Title: Golgi associated, gamma adaptin ear containing, ARF binding protein 2 (GGA2), Felis catus [M3W3M0]

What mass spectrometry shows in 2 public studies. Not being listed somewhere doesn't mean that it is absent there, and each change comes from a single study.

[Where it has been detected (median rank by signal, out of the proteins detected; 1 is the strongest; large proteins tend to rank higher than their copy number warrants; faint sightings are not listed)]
  connective tissue — no. 140 of 1800 (1 study)
  skeletal muscle — no. 420 of 2100 (1 study)
  oocytes — no. 2000 of 3200 (1 study)